== Homo sapiens IGLV2-11 Immunoglobulin lambda variable 2-11 ==

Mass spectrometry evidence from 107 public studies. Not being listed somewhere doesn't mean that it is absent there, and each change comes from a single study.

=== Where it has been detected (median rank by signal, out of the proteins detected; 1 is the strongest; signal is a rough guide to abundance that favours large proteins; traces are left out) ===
blood serum — rank 150 of 400 (13 studies, middle half 140 to 170)
blood plasma — rank 160 of 380 (39 studies, middle half 130 to 190)
dermal interstitial fluid — rank 200 of 480 (1 study)
saliva — rank 280 of 800 (4 studies, 140 to 520)
tear fluid — rank 570 of 3000 (5 studies, 180 to 2000)
dental plaque (microbial community with Homo sapiens) — rank 530 of 2500 (1 study)
bronchoalveolar lavage fluid — rank 330 of 910 (3 studies, 260 to 480)
blood plasma (Homo sapiens with Severe acute respiratory syndrome coronavirus 2) — rank 190 of 290 (1 study)
sputum — rank 390 of 700 (2 studies, 250 to 540)
bronchoalveolar lavage fluid (Homo sapiens with Severe acute respiratory syndrome coronavirus 2) — rank 400 of 720 (1 study)
aqueous humor — rank 410 of 740 (4 studies, 200 to 620)
urine — rank 680 of 1900 (4 studies, 390 to 1000)
ocular surface — rank 650 of 1600 (1 study)
cerebrospinal fluid — rank 520 of 960 (8 studies, middle half 450 to 520)
thoracic aorta — rank 1600 of 6800 (1 study)
blood — rank 660 of 950 (1 study)
nasal secretions — rank 870 of 1400 (1 study)
uterine fluid — rank 1400 of 2400 (1 study)
lung tumor — rank 2400 of 6800 (2 studies, 580 to 4200)
colorectal tumor — rank 3100 of 10000 (1 study)
fibroblastic foci — rank 1700 of 2700 (1 study)
myocardium — rank 2700 of 6000 (1 study)
left ventricle — rank 2900 of 5800 (2 studies)
heart — rank 2800 of 4200 (1 study)
lung — rank 5000 of 9800 (2 studies, 4300 to 5600)
melanoma — rank 4600 of 7300 (1 study)

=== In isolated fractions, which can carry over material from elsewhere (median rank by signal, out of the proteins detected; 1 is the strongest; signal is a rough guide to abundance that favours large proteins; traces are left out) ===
ascites, soluble fraction — rank 29 of 380 (1 study)
urine, light chain extract — rank 41 of 160 (1 study)
saliva, extracellular vesicles — rank 100 of 660 (1 study)
blood serum, extracellular vesicles (Homo sapiens with Mycobacterium tuberculosis) — rank 84 of 390 (1 study)
blood serum, extracellular vesicles — rank 86 of 370 (1 study)
ascites, extracellular vesicles — rank 290 of 2400 (2 studies, 66 to 510)
blood plasma, extracellular vesicles — rank 170 of 700 (4 studies, 78 to 210)
kidney machine perfusate, depleted of abundant proteins — rank 180 of 600 (1 study)

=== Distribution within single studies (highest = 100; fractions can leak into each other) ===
fractions of blood plasma: whole 100, extracellular vesicles 29

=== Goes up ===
albumin-depleted amniotic fluid from pregnant women | about 31-33 weeks vs about 20 weeks of gestation | 1.4x (n=7)
urine of adult people | CKD stage 3 vs healthy controls | 19x (n=6)
urine of adult people | CKD stage 5 vs healthy controls | 43x (n=6)
urine of adult people | CKD stage 5 vs CKD stage 1 | 7.2x (n=9)
urine of people in living kidney transplantation | recipients 4 weeks after transplantation vs donors before transplantation | 6.9x (n=23)
urine of people in living kidney transplantation | recipients 1 year after transplantation vs donors before transplantation | 6.2x (n=4)
tissue-engineered human veins | reconditioning with whole blood vs decellularized | 3.7x (n=15)

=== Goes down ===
large extracellular vesicles isolated from blood plasma of healthy adults | 7 days storage vs immediate processing, citrate tube | 3.2x (n=3)

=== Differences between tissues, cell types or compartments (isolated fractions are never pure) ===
Homo sapiens ascites | EV-rich SEC fraction vs bulk protein SEC fraction | 4.9x lower (n=12)